== MARVELD1, MARVEL domain-containing protein 1, Homo sapiens ==

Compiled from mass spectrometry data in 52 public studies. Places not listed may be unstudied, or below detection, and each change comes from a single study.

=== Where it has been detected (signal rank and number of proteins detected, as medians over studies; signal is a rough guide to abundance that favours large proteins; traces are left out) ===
IMR-90 cells	#710 of 7500 (1 study)
hepatic stellate cells	#1900 of 6400 (1 study)
myotubes	#1800 of 4800 (1 study)
blood outgrowth endothelial cells	#2400 of 8300 (1 study)
liver endothelial cells	#2400 of 8400 (1 study)
mesenchymal stem cells	#1400 of 2700 (1 study)
lung endothelial cells	#2500 of 8500 (1 study)
kidney endothelial cells	#2600 of 8500 (1 study)
brain endothelial cells	#2600 of 8500 (1 study)
aortic endothelial cells	#2700 of 8600 (1 study)
bone marrow mesenchymal stromal cells	#2200 of 4800 (2 studies, 1500 to 2900)
cardiac endothelial cells	#3000 of 8400 (1 study)
blood platelets	#2400 of 4100 (1 study)
liver sinusoidal endothelial cells	#3100 of 6800 (1 study)
dermal fibroblasts	#3300 of 7100 (2 studies, 2700 to 3800)
HEK293T cells	#3800 of 8000 (2 studies, 2500 to 5100)
HFF-1 cells	#3500 of 6500 (2 studies, 1700 to 5300)
iPSC-derived myoblasts	#3300 of 5700 (1 study)
HT-1080 cells	#3100 of 5000 (1 study)
synovial fibroblasts	#3500 of 6000 (1 study)
valve interstitial cells	#3900 of 7600 (1 study)
iPSC-derived cardiomyocytes	#4300 of 8800 (2 studies, 2800 to 5800)
mesangial cells	#3900 of 6800 (1 study)
A375 cells	#4200 of 8000 (2 studies, 3800 to 4600)
mobilized peripheral blood CD34+ cells	#4300 of 8300 (1 study)
astrocytes (Homo sapiens with Human immunodeficiency virus 1 with Severe acute respiratory syndrome coronavirus 2)	#3600 of 5600 (1 study)
pancreatic tumor	#4400 of 7600 (1 study)
iPSC-derived cardiac cells	#4200 of 6800 (1 study)
astrocytes (Homo sapiens with Severe acute respiratory syndrome coronavirus 2)	#3800 of 5600 (1 study)
N/TERT-1 keratinocytes	#4300 of 6900 (1 study)
astrocytes	#3900 of 5600 (1 study)
synovial membrane	#4300 of 7000 (1 study)
Merkel cell carcinoma xenograft tumor (Homo sapiens with Mus musculus)	#5400 of 11000 (1 study)
HCT116 cells	#4900 of 8300 (1 study)
thoracic aorta	#4500 of 6800 (1 study)
SH-SY5Y cells	#5100 of 8400 (2 studies, 4600 to 5500)
umbilical vein endothelial cells	#4500 of 6500 (1 study)
leukemic stem/progenitor cells	#5100 of 7800 (1 study)
SNU-C5 cells (Homo sapiens with Escherichia coli)	#5600 of 9100 (1 study)
SNU-C5 cells	#5300 of 8000 (1 study)
PSN1 cells	#5800 of 8900 (1 study)
SW480 cells	#5800 of 8500 (1 study)
cultured cancer cells	#5800 of 8300 (1 study)

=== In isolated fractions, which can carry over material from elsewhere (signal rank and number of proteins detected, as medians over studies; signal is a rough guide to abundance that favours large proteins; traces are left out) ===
IMR-90 cells, soluble fraction	#210 of 7100 (1 study)
ARPE-19 cells, late endosomes	#640 of 2400 (1 study)
neuroblastoma xenograft, plasma membrane	#850 of 3300 (1 study)
Kelly cells, plasma membrane	#890 of 3400 (1 study)
NBL-S cells, plasma membrane	#1100 of 4800 (1 study)

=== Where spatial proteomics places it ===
plasma membrane	A549 cells

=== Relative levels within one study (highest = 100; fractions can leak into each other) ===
pleura cancer cell lines 100, central nervous system cancer cell lines 67, upper aerodigestive tract cancer cell lines 62, thyroid cancer cells 55, down to biliary tract cancer cell lines 24
hepatic stellate cells 100, liver sinusoidal endothelial cells 36, Kupffer cells 6

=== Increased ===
human 1BR3-hTERT immortalized fibroblasts; 6 Gy irradiation (48 h) vs untreated, in PBRM1 knockout cells: 1.8× (n=2)
human HCT116 cells with auxin-inducible degron-tagged UPF1; auxin-induced UPF1 depletion (24 h) vs DMSO: 1.6× (n=4)
hepatic progenitor cells (day 9 of differentiation) derived from human embryonic stem cells; HNF4A DNA-binding domain deletion vs wild type, at day 9: 1.8× (n=4)
immature hepatocytes (day 16 of differentiation) derived from human embryonic stem cells; HNF4A DNA-binding domain deletion vs wild type, at day 16: 1.5× (n=4)
human iPSC-derived endothelial cells vs human induced pluripotent stem cells; iPSC-derived endothelial cells (day 21) vs undifferentiated iPSCs: 5.8× (n=3)
human induced pluripotent stem cells differentiated into keratinocytes in culture; day 17 of differentiation vs day 0: 2.2× (n=5)
kidney organoids differentiated from human induced pluripotent stem cells; day 34 vs day 22 of differentiation: 3.6× (n=3)
in vitro differentiated human SGBS adipocytes; 10 µM TBBPA vs DMSO (8 days): 2× (n=4)
in vitro differentiated human SGBS adipocytes; 10 µM TCBPA vs DMSO (8 days): 1.6× (n=4)
human SH-SY5Y neuroblastoma cells; retinoic acid in 10% FBS for 6 days vs undifferentiated: 2.1× (n=3)
human SH-SY5Y neuroblastoma cells; differentiation for 10 days vs undifferentiated, wild type: 2.9× (n=3)

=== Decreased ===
adipocytes differentiated in culture from stromal vascular fraction cells of human subcutaneous adipose tissue; rosiglitazone vs solvent control: 2.6× (n=7)
human HEK293 Flp-In T-REx cells with tetracycline-induced KRAS-APEX2 fusion; KRAS G13D vs wild-type KRAS expression: 1.8× (n=3)
human induced pluripotent stem cells 201B7 vs human dermal fibroblasts HDF1388 in culture; iPSC 201B7 vs parental dermal fibroblasts: 2.8× (n=3)
immortalized human KM155C25 skeletal muscle satellite cells; differentiation day 4 (96 h) vs proliferating myoblasts (day -1): 1.6× (n=3)
primary human myotubes differentiated in culture from skeletal muscle myoblasts in serum-free medium; day 10 vs day 1 of differentiation, without IGF1: 1.9× (n=4)
primary human myotubes differentiated in culture from skeletal muscle myoblasts in serum-free medium; day 10 vs day 1 of differentiation, with IGF1: 1.8× (n=4)
human SH-SY5Y neuroblastoma cells; differentiated vs undifferentiated, wild type: quantified only in Undiff WT (n=3)

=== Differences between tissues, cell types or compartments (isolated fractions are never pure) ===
Homo sapiens foreskin fibroblasts; nuclear vs cytoplasmic fraction, mock-infected: 2.8× higher (n=3)
Homo sapiens; hepatic stellate cells vs hepatocytes: quantified only in Stellate cells (n=3)